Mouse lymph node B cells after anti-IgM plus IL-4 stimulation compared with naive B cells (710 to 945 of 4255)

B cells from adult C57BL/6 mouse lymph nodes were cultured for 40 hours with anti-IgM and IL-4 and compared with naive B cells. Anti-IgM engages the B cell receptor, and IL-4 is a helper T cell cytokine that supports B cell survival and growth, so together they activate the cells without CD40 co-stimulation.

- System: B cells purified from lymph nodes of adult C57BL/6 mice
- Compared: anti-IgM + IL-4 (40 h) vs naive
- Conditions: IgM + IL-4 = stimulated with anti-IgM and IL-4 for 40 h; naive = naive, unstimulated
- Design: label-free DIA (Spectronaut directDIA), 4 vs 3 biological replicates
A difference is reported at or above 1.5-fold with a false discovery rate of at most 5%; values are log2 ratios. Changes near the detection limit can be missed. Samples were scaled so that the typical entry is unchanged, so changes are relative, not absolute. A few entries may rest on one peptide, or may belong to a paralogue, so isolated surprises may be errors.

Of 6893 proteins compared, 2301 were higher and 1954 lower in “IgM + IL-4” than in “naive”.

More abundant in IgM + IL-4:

| Gene name | Protein | Log2 fold change | Same direction in | q |
| --- | --- | --- | --- | --- |
| Usp36 | Ubiquitin carboxyl-terminal hydrolase 36 | +2.6 | 4/4 | 3e-07 |
| Golm1 | Golgi membrane protein 1 | +2.6 | 4/4 | 3e-05 |
| Paat | ATPase PAAT | +2.6 | 4/4 | 3e-05 |
| Txndc16 | Thioredoxin domain-containing protein 16 | +2.6 | 4/4 | 1e-05 |
| Mrpl42 | Large ribosomal subunit protein mL42 | +2.6 | 4/4 | 4e-06 |
| Crls1 | Cardiolipin synthase (CMP-forming) | +2.6 | 4/4 | 0.0002 |
| Rpl4 | Large ribosomal subunit protein uL4 | +2.6 | 4/4 | 5e-08 |
| Uba52 | Ubiquitin-ribosomal protein eL40 fusion protein | +2.6 | 4/4 | 0.0003 |
| Psat1 | Phosphoserine aminotransferase | +2.6 | 4/4 | 4e-07 |
| Dhfr | Dihydrofolate reductase | +2.6 | 4/4 | 8e-08 |
| Tarbp2 | RISC-loading complex subunit TARBP2 | +2.6 | 4/4 | 9e-07 |
| Ambra1 | Activating molecule in BECN1-regulated autophagy protein 1 | +2.6 | 4/4 | 0.0003 |
| Ybx3 | Y-box-binding protein 3 | +2.5 | 4/4 | 7e-08 |
| Cd44 | CD44 antigen | +2.5 | 4/4 | 2e-07 |
| Txlna | Alpha-taxilin | +2.5 | 4/4 | 6e-07 |
| Ddx28 | Probable ATP-dependent RNA helicase DDX28 | +2.5 | 4/4 | 4e-07 |
| Lamc1 | Laminin subunit gamma-1 | +2.5 | 4/4 | 5e-05 |
| Irgm2 | Immunity-related GTPase family M protein 2 | +2.5 | 4/4 | 3e-06 |
| Stat5a | Signal transducer and activator of transcription 5A | +2.5 | 4/4 | 8e-08 |
| Casd1 | N-acetylneuraminate (7)9-O-acetyltransferase | +2.5 | 4/4 | 0.003 |
| Tmem259 | Membralin | +2.5 | 4/4 | 3e-05 |
| Acot7 | Cytosolic acyl coenzyme A thioester hydrolase | +2.5 | 4/4 | 4e-07 |
| Mettl6 | tRNA N(3)-cytidine methyltransferase METTL6 | +2.5 | 4/4 | 0.0004 |
| Mkln1 | Muskelin | +2.5 | 4/4 | 1e-06 |
| Atxn10 | Ataxin-10 | +2.5 | 4/4 | 2e-07 |
| Mad2l1 | Mitotic spindle assembly checkpoint protein MAD2A | +2.5 | 4/4 | 6e-08 |
| Cuedc2 | CUE domain-containing protein 2 | +2.5 | 4/4 | 1e-05 |
| Edem3 | ER degradation-enhancing alpha-mannosidase-like protein 3 | +2.5 | 4/4 | 0.0001 |
| Rbm43 | RNA-binding protein 43 | +2.5 | 4/4 | 0.001 |
| Kdm3a | Lysine-specific demethylase 3A | +2.5 | 4/4 | 7e-07 |
| Slfn2 | Schlafen family member 2 | +2.5 | 4/4 | 2e-07 |
| Zup1 | Zinc finger-containing ubiquitin peptidase 1 | +2.5 | 4/4 | 0.001 |
| Nab2 | NGFI-A-binding protein 2 | +2.5 | 4/4 | 1e-06 |
| Anapc10 | Anaphase-promoting complex subunit 10 | +2.5 | 4/4 | 0.001 |
| Rlim | E3 ubiquitin-protein ligase RLIM | +2.5 | 4/4 | 3e-05 |
| Oxa1l | Mitochondrial inner membrane protein OXA1L | +2.4 | 4/4 | 2e-06 |
| Lyar | Cell growth-regulating nucleolar protein | +2.4 | 4/4 | 1e-07 |
| Man1a2 | Mannosyl-oligosaccharide 1,2-alpha-mannosidase IB | +2.4 | 4/4 | 4e-07 |
| Kifc1 | Kinesin-like protein KIFC1 | +2.4 | 4/4 | 4e-07 |
| Rbpj | Recombining binding protein suppressor of hairless | +2.4 | 4/4 | 3e-08 |
| Nampt | Nicotinamide phosphoribosyltransferase | +2.4 | 4/4 | 1e-07 |
| Slc3a2 | Amino acid transporter heavy chain SLC3A2 | +2.4 | 4/4 | 6e-08 |
| Prkca | Protein kinase C alpha type | +2.4 | 4/4 | 6e-07 |
| Ttc27 | Tetratricopeptide repeat protein 27 | +2.4 | 4/4 | 6e-08 |
| Specc1l | Cytospin-A | +2.4 | 4/4 | 0.0003 |
| Slc38a2 | Sodium-coupled neutral amino acid symporter 2 | +2.4 | 4/4 | 0.004 |
| Pex6 | Peroxisomal ATPase PEX6 | +2.4 | 4/4 | 1e-05 |
| Esf1 | ESF1 homolog | +2.4 | 4/4 | 1e-07 |
| Ftsj3 | pre-rRNA 2'-O-ribose RNA methyltransferase FTSJ3 | +2.4 | 4/4 | 2e-06 |
| Top2a | DNA topoisomerase 2-alpha | +2.4 | 4/4 | 3e-08 |
| Atg2b | Autophagy-related protein 2 homolog B | +2.4 | 4/4 | 7e-07 |
| Znhit2 | Zinc finger HIT domain-containing protein 2 | +2.4 | 4/4 | 0.002 |
| Grpel2 | GrpE protein homolog 2, mitochondrial | +2.4 | 4/4 | 9e-06 |
| Rnft1 | E3 ubiquitin-protein ligase RNFT1 | +2.4 | 4/4 | 0.0002 |
| Ero1a | ERO1-like protein alpha | +2.4 | 4/4 | 0.0001 |
| Rif1 | Telomere-associated protein RIF1 | +2.4 | 4/4 | 2e-06 |
| Txndc9 | Thioredoxin domain-containing protein 9 | +2.4 | 4/4 | 1e-05 |
| Znf598 | E3 ubiquitin-protein ligase ZNF598 | +2.4 | 4/4 | 2e-06 |
| Tle4 | Transducin-like enhancer protein 4 | +2.4 | 4/4 | 7e-06 |
| Rab8b | Ras-related protein Rab-8B | +2.4 | 4/4 | 2e-07 |
| St6galnac4 | Alpha-N-acetyl-neuraminyl-2,3-beta-galactosyl-1,3-N-acetyl-galactosaminide alpha-2,6-sialyltransferase | +2.4 | 4/4 | 0.0002 |
| Pinx1 | PIN2/TERF1-interacting telomerase inhibitor 1 | +2.4 | 4/4 | 2e-05 |
| Dnajc21 | DnaJ homolog subfamily C member 21 | +2.4 | 4/4 | 1e-06 |
| Zbtb2 | Q3V3Zinc finger and BTB domain containing 2 | +2.3 | 4/4 | 2e-05 |
| Yaf2 | YY1-associated factor 2 | +2.3 | 4/4 | 9e-06 |
| Noc3l | Nucleolar complex protein 3 homolog | +2.3 | 4/4 | 3e-06 |
| Ctnna1 | Catenin alpha-1 | +2.3 | 4/4 | 1e-05 |
| Polrmt | DNA-directed RNA polymerase, mitochondrial | +2.3 | 4/4 | 0.0007 |
| Rpl32 | Large ribosomal subunit protein eL32 | +2.3 | 4/4 | 4e-07 |
| Plaat3 | Phospholipase A and acyltransferase 3 | +2.3 | 4/4 | 6e-05 |
| Slamf7 | SLAM family member 7 | +2.3 | 4/4 | 5e-07 |
| Pdp2 | [Pyruvate dehydrogenase [acetyl-transferring]]-phosphatase 2, mitochondrial | +2.3 | 4/4 | 9e-06 |
| Tacc2 | Transforming acidic coiled-coil-containing protein 2 | +2.3 | 4/4 | 0.0001 |
| Syngr2 | Synaptogyrin-2 | +2.3 | 4/4 | 4e-06 |
| Traf3 | TNF receptor-associated factor 3 | +2.3 | 4/4 | 0.0001 |
| Usp33 | Ubiquitin carboxyl-terminal hydrolase 33 | +2.3 | 4/4 | 3e-05 |
| Arfip2 | Arfaptin-2 | +2.3 | 4/4 | 3e-05 |
| Ube2w | Ubiquitin-conjugating enzyme E2 W | +2.3 | 3/3 | 0.001 |

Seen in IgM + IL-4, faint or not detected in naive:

| Symbol | Protein name | Replicates detected |
| --- | --- | --- |
| Alas1 | 5-aminolevulinate synthase, non-specific, mitochondrial | 4/4 |
| Orai1 | Calcium release-activated calcium channel protein 1 | 4/4 |
| Dctpp1 | dCTP pyrophosphatase 1 | 4/4 |
| Macroh2a2 | Core histone macro-H2A.2 | 4/4 |
| Abi2 | Abl interactor 2 | 4/4 |
| Mlkl | Mixed lineage kinase domain-like protein | 4/4 |
| Plxnd1 | Plexin-D1 | 4/4 |
| Pgpep1 | Pyroglutamyl-peptidase 1 | 4/4 |
| Ubiad1 | UbiA prenyltransferase domain-containing protein 1 | 4/4 |
| Qsox2 | Sulfhydryl oxidase 2 | 4/4 |
| Ell2 | RNA polymerase II elongation factor ELL2 | 4/4 |
| Samtor | S-adenosylmethionine sensor upstream of mTORC1 | 4/4 |
| Cnot6 | CCR4-NOT transcription complex subunit 6 | 4/4 |
| Zranb3 | DNA annealing helicase and endonuclease ZRANB3 | 4/4 |
| Sass6 | Spindle assembly abnormal protein 6 homolog | 4/4 |
| Alkbh6 | Probable RNA/DNA demethylase ALKBH6 | 4/4 |
| Cep85 | Centrosomal protein of 85 kDa | 4/4 |
| Dnah10 | D3Dynein, axonemal, heavy chain 10 | 4/4 |
| Camsap1 | Calmodulin-regulated spectrin-associated protein 1 | 4/4 |
| Narf | Nuclear prelamin A recognition factor | 4/4 |
| Gpt2 | Alanine aminotransferase 2 | 4/4 |
| Fam117b | Protein FAM117B | 4/4 |
| Mrpl35 | Large ribosomal subunit protein bL35m | 4/4 |
| Brf1 | Transcription factor IIIB 90 kDa subunit | 4/4 |
| Nabp1 | SOSS complex subunit B2 | 4/4 |
| Cd5 | T-cell surface glycoprotein CD5 | 4/4 |
| Mgll | Monoglyceride lipase | 4/4 |
| Repin1 | DNA-binding protein REPIN1 | 4/4 |
| Lrr1 | Leucine-rich repeat protein 1 | 4/4 |
| Cpped1 | Serine/threonine-protein phosphatase CPPED1 | 4/4 |
| Knl1 | Outer kinetochore KNL1 complex subunit KNL1 | 4/4 |
| Usp37 | Ubiquitin carboxyl-terminal hydrolase 37 | 4/4 |
| Hexim2 | Protein HEXIM2 | 4/4 |
| Ppfibp1 | Liprin-beta-1 | 4/4 |
| Cramp1 | Protein cramped-like | 4/4 |
| Larp1b | F6U5La ribonucleoprotein 1B | 4/4 |
| Abcb6 | ATP-binding cassette sub-family B member 6 | 4/4 |
| Pabir1 | P2R1A-PPP2R2A-interacting phosphatase regulator 1 | 4/4 |
| Golim4 | Golgi integral membrane protein 4 | 4/4 |
| Nt5dc2 | A0A2I35'-nucleotidase domain containing 2 | 4/4 |
| Chrna4 | Neuronal acetylcholine receptor subunit alpha-4 | 4/4 |
| Crabp2 | Cellular retinoic acid-binding protein 2 | 4/4 |
| Mtbp | Mdm2-binding protein | 4/4 |
| Ptpn3 | Tyrosine-protein phosphatase non-receptor type 3 | 4/4 |
| Arhgap19 | Rho GTPase-activating protein 19 | 4/4 |
| Bard1 | BRCA1-associated RING domain protein 1 | 4/4 |
| Bora | Protein aurora borealis | 4/4 |
| Hpgds | Hematopoietic prostaglandin D synthase | 4/4 |
| Rex1bd | Required for excision 1-B domain-containing protein | 4/4 |
| Knstrn | Small kinetochore-associated protein | 4/4 |
| Tyw3 | tRNA wybutosine-synthesizing protein 3 homolog | 4/4 |
| Gla | Alpha-galactosidase A | 4/4 |
| Mib1 | E3 ubiquitin-protein ligase MIB1 | 4/4 |
| Map3k20 | Mitogen-activated protein kinase kinase kinase 20 | 4/4 |
| Mybl2 | Myb-related protein B | 4/4 |
| Tcf4 | Transcription factor 4 | 4/4 |
| Gan | Gigaxonin | 4/4 |
| Spag5 | Sperm-associated antigen 5 | 4/4 |
| Rp1 | Oxygen-regulated protein 1 | 4/4 |
| Bltp1 | Bridge-like lipid transfer protein family member 1 | 4/4 |
| Mcph1 | Microcephalin | 4/4 |
| Kif14 | Kinesin-like protein KIF14 | 4/4 |
| Psmc3ip | Homologous-pairing protein 2 homolog | 4/4 |
| Sgo2a | Shugoshin 2A | 4/4 |
| Slc23a2 | Solute carrier family 23 member 2 | 4/4 |
| Ticrr | Treslin | 4/4 |
| Nsl1 | Kinetochore-associated protein NSL1 homolog | 4/4 |
| Armcx3 | Armadillo repeat-containing X-linked protein 3 | 4/4 |
| Ccdc28b | Coiled-coil domain-containing protein 28B | 4/4 |
| Pole4 | DNA polymerase epsilon subunit 4 | 4/4 |
| Dnajc15 | DnaJ homolog subfamily C member 15 | 4/4 |
| Fuca2 | Plasma alpha-L-fucosidase | 4/4 |
| Coq10b | Coenzyme Q-binding protein COQ10 homolog B, mitochondrial | 4/4 |
| Maoa | Amine oxidase [flavin-containing] A | 4/4 |
| Wee1 | Wee1-like protein kinase | 4/4 |
| Gcsh | Glycine cleavage system H protein, mitochondrial | 4/4 |
| Sgo1 | Shugoshin 1 | 4/4 |
| Dnmt3b | DNA (cytosine-5)-methyltransferase 3B | 4/4 |
| Haspin | Serine/threonine-protein kinase haspin | 4/4 |

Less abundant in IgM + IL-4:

| Symbol | Name | Log2 fold change | Same direction in | q |
| --- | --- | --- | --- | --- |
| Krt19 | Keratin, type I cytoskeletal 19 | -2.7 | 3/3 | 0.008 |
| Hmgxb4 | Q80HMG box domain containing 4 | -2.7 | 4/4 | 6e-06 |
| Ddah2 | Putative hydrolase DDAH2 | -2.7 | 4/4 | 6e-05 |
| Cd79a | B-cell antigen receptor complex-associated protein alpha chain | -2.7 | 4/4 | 9e-07 |
| Haao | 3-hydroxyanthranilate 3,4-dioxygenase | -2.7 | 4/4 | 1e-05 |
| Itih2 | Inter-alpha-trypsin inhibitor heavy chain H2 | -2.7 | 4/4 | 2e-05 |
| Hp1bp3 | Heterochromatin protein 1-binding protein 3 | -2.7 | 4/4 | 3e-08 |
| Gdpgp1 | GDP-D-glucose phosphorylase 1 | -2.6 | 4/4 | 1e-06 |
| Atp6v0c | V-type proton ATPase 16 kDa proteolipid subunit c | -2.6 | 4/4 | 6e-06 |
| Ca2 | Carbonic anhydrase 2 | -2.6 | 4/4 | 6e-07 |
| Rab28 | Ras-related protein Rab-28 | -2.6 | 4/4 | 0.004 |
| Poc5 | Centrosomal protein POC5 | -2.6 | 4/4 | 9e-05 |
| Slc25a35 | Solute carrier family 25 member 35 | -2.6 | 3/3 | 0.002 |
| Kynu | Kynureninase | -2.6 | 4/4 | 3e-06 |
| Cyb5d2 | Neuferricin | -2.6 | 4/4 | 0.002 |
| Fcrla | Fc receptor-like A | -2.6 | 4/4 | 6e-08 |
| Ssh1 | Protein phosphatase Slingshot homolog 1 | -2.6 | 4/4 | 5e-06 |
| Tnfaip8l2 | Tumor necrosis factor alpha-induced protein 8-like protein 2 | -2.6 | 4/4 | 6e-07 |
| Macroh2a1 | Core histone macro-H2A.1 | -2.6 | 4/4 | 2e-08 |
| Pitpnm1 | Membrane-associated phosphatidylinositol transfer protein 1 | -2.6 | 4/4 | 7e-05 |
| Fbxl8 | F-box/LRR-repeat protein 8 | -2.6 | 4/4 | 3e-05 |
| Pgm2 | Phosphopentomutase | -2.6 | 4/4 | 6e-08 |
| Kif21b | Kinesin-like protein KIF21B | -2.6 | 4/4 | 8e-05 |
| Ebf1 | Transcription factor COE1 | -2.6 | 4/4 | 7e-06 |
| Prr14 | Proline-rich protein 14 | -2.6 | 4/4 | 1e-07 |
| Pcyox1 | Prenylcysteine oxidase 1 | -2.6 | 4/4 | 2e-07 |
| Thumpd2 | U6 snRNA (guanine-N(2))-methyltransferase THUMPD2 | -2.6 | 4/4 | 0.002 |
| Irf2bpl | Probable E3 ubiquitin-protein ligase IRF2BPL | -2.6 | 4/4 | 1e-06 |
| Ezh1 | Histone-lysine N-methyltransferase EZH1 | -2.6 | 4/4 | 2e-06 |
| Q9D937 | Uncharacterized protein C11orf98 homolog | -2.6 | 4/4 | 1e-06 |
| Apoa1 | Apolipoprotein A-I | -2.5 | 4/4 | 4e-05 |
| Acsf2 | Medium-chain acyl-CoA ligase ACSF2, mitochondrial | -2.5 | 4/4 | 1e-07 |
| Lyn | Tyrosine-protein kinase Lyn | -2.5 | 4/4 | 3e-08 |
| Crem | cAMP-responsive element modulator | -2.5 | 4/4 | 3e-07 |
| Akap13 | A-kinase anchor protein 13 | -2.5 | 4/4 | 1e-07 |
| Ap3m2 | AP-3 complex subunit mu-2 | -2.5 | 4/4 | 1e-06 |
| Alb | Albumin | -2.5 | 4/4 | 2e-06 |
| Myh4 | Myosin-4 | -2.5 | 4/4 | 1e-06 |
| Tmt1a | Q5K4AAM-B protein | -2.5 | 2/2 | 0.0001 |
| Dgka | Diacylglycerol kinase alpha | -2.5 | 4/4 | 2e-05 |
| Oasl1 | 2'-5'-oligoadenylate synthase-like protein 1 | -2.5 | 4/4 | 4e-06 |
| Matk | Megakaryocyte-associated tyrosine-protein kinase | -2.5 | 4/4 | 1e-06 |
| Siglec10 | Sialic acid-binding Ig-like lectin 10 | -2.5 | 4/4 | 2e-05 |
| Phykpl | 5-phosphohydroxy-L-lysine phospho-lyase | -2.5 | 4/4 | 2e-05 |
| Eri1 | 3'-5' exoribonuclease 1 | -2.5 | 4/4 | 4e-06 |
| Ptk2b | Protein-tyrosine kinase 2-beta | -2.5 | 4/4 | 3e-07 |
| Shpk | Sedoheptulokinase | -2.5 | 3/3 | 0.01 |
| Scrn3 | Secernin-3 | -2.5 | 4/4 | 0.02 |
| Cd22 | B-cell receptor CD22 | -2.5 | 4/4 | 6e-07 |
| Fadd | FAS-associated death domain protein | -2.5 | 4/4 | 3e-05 |
| Map2k6 | Dual specificity mitogen-activated protein kinase kinase 6 | -2.5 | 4/4 | 3e-05 |
| Rab29 | Ras-related protein Rab-7L1 | -2.5 | 4/4 | 0.0005 |
| Samhd1 | Deoxynucleoside triphosphate triphosphohydrolase SAMHD1 | -2.5 | 4/4 | 2e-07 |
| P01864 | Ig gamma-2A chain C region secreted form | -2.5 | 4/4 | 3e-06 |
| Bin1 | Myc box-dependent-interacting protein 1 | -2.5 | 4/4 | 9e-08 |
| Coq8a | Atypical kinase COQ8A, mitochondrial | -2.5 | 4/4 | 5e-06 |
| Pld4 | 5'-3' exonuclease PLD4 | -2.5 | 4/4 | 2e-06 |
| Trim34a | E3 ubiquitin-protein ligase TRIM34A | -2.4 | 4/4 | 2e-05 |
| Acyp1 | Acylphosphatase-1 | -2.4 | 4/4 | 9e-08 |
| Fbxo45 | F-box/SPRY domain-containing protein 1 | -2.4 | 3/3 | 0.03 |
| Fmnl1 | Formin-like protein 1 | -2.4 | 4/4 | 5e-08 |
| Kmt2e | Inactive histone-lysine N-methyltransferase 2E | -2.4 | 4/4 | 0.0006 |
| Mug1 | Murinoglobulin-1 | -2.4 | 4/4 | 0.0006 |
| Mthfs | 5-formyltetrahydrofolate cyclo-ligase | -2.4 | 4/4 | 1e-05 |
| Eeig1 | Early estrogen-induced gene 1 protein | -2.4 | 4/4 | 0.0002 |
| Cd79b | B-cell antigen receptor complex-associated protein beta chain | -2.4 | 4/4 | 6e-07 |
| Git2 | ARF GTPase-activating protein GIT2 | -2.4 | 4/4 | 1e-05 |
| Sorl1 | Sortilin-related receptor | -2.4 | 4/4 | 1e-06 |
| Zbtb14 | Zinc finger and BTB domain-containing protein 14 | -2.4 | 4/4 | 2e-06 |
| Mtnd5 | NADH-ubiquinone oxidoreductase chain 5 | -2.4 | 4/4 | 5e-07 |
| Hide1 | Protein HIDE1 | -2.4 | 4/4 | 8e-06 |
| Flywch1 | FLYWCH-type zinc finger-containing protein 1 | -2.4 | 4/4 | 0.0001 |
| Blvrb | Flavin reductase (NADPH) | -2.4 | 4/4 | 7e-07 |
| Kyat1 | Kynurenine--oxoglutarate transaminase 1 | -2.4 | 4/4 | 7e-05 |
| Arhgdib | Rho GDP-dissociation inhibitor 2 | -2.4 | 4/4 | 3e-07 |
| Lmnb2 | Lamin-B2 | -2.4 | 4/4 | 2e-08 |
| Tomm40l | Mitochondrial import receptor subunit TOM40B | -2.4 | 4/4 | 7e-05 |
| Nfyb | Nuclear transcription factor Y subunit beta | -2.4 | 4/4 | 1e-06 |
| Sharpin | Sharpin | -2.4 | 4/4 | 0.007 |